# HIPP05 (Heavy metal-associated isoprenylated plant protein 5) in Arabidopsis thaliana

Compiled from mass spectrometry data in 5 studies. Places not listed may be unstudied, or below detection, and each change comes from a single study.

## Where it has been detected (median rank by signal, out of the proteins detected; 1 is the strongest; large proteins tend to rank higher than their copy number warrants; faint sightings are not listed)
whole plant | rank 4400 of 10000 (1 study)
leaf | rank 3000 of 4300 (1 study)
seed | rank 4600 of 7800 (1 study)

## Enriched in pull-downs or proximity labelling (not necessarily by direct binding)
TurboID-ROP6 pull-down vs TurboID-YFP alone, both IAA-treated — streptavidin pull-downs from 7-day-old Arabidopsis thaliana seedlings expressing TurboID-Venus-ROP6 vs streptavidin pull-downs from 7-day-old Arabidopsis thaliana seedlings expressing TurboID-YFP — 3.9x (n=3)

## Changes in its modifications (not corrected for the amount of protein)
K132 ubiquitination (K-ε-GG) (Q9SJL2): dexamethasone (10 µM, 6 h, VND7 induction) vs mock, in VND7-VP16-GR line — 10-day-old Arabidopsis thaliana seedlings — 2.1x lower (n=4)
K179 ubiquitination (K-ε-GG) (Q9SJL2): dexamethasone (10 µM, 6 h, VND7 induction) vs mock, in VND7-VP16-GR line — 10-day-old Arabidopsis thaliana seedlings — quantified only in VND7 mock (n=4)
K78 ubiquitination (K-ε-GG) (Q9SJL2): dexamethasone (10 µM, 6 h, VND7 induction) vs mock, in VND7-VP16-GR line — 10-day-old Arabidopsis thaliana seedlings — 4.2x lower (n=4)